BUD27 Bud site selection protein 27, Saccharomyces cerevisiae [P43573]

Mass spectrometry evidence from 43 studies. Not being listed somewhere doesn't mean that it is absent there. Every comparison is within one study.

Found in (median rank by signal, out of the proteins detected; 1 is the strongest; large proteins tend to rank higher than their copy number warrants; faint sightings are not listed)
  cultured cells; #1900 of 3700 (37 studies, middle half 1600 to 2200)

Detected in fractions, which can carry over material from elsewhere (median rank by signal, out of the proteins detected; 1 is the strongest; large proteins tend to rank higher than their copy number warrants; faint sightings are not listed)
  cultured cells, chromatin; #1300 of 4600 (1 study)

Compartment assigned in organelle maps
  cytosol; yeast cells

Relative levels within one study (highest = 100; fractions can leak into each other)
  fractions of cultured cells: 50 kDa filter retentate 100, 30 kDa filter retentate 72, 100 kDa filter retentate 27

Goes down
  tunicamycin (4 h) vs untreated — wild-type Saccharomyces cerevisiae cells grown in SCD medium — 1.5× (n=4)
  2 ug/ml tunicamycin (3 h) vs untreated — whole-cell homogenate of Saccharomyces cerevisiae (strain SSY122) cells grown in SCD medium — 2.9× (n=3)

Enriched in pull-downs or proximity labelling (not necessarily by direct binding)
  GFP-Sgt1 pull-down vs GFP alone, after heat shock at 42 °C for 30 min — anti-GFP pull-downs from Saccharomyces cerevisiae cells expressing GFP or GFP-Sgt1 — 2.1× (n=4)

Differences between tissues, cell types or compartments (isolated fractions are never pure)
  Elo3-isolated ER membranes vs whole cell lysate — Saccharomyces cerevisiae cells expressing Elo3 bait grown in SCD complete medium — 1.3× lower (n=3)

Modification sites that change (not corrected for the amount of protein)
  S328 phosphorylation (P43573): nitrogen starvation vs exponential growth, wild type — Saccharomyces cerevisiae wild-type cells grown in synthetic dextrose complete medium — 1.5× lower (n=6)
  S580 phosphorylation (P43573): heat shock vs exponential growth, both untreated — Saccharomyces cerevisiae cells grown in SD medium — 1.9× higher (n=3)
  S580 phosphorylation (P43573): starvation vs exponential growth — Saccharomyces cerevisiae BY4741 cells — 3× lower (n=2)
  S761 phosphorylation (P43573): 8 days of starvation vs exponential growth, both untreated — Saccharomyces cerevisiae cells grown in SD medium — quantified only in day 8 untreated (n=3)
  T548 phosphorylation (P43573): nitrogen starvation vs exponential growth, wild type — Saccharomyces cerevisiae wild-type cells grown in synthetic dextrose complete medium — 1.9× lower (n=6)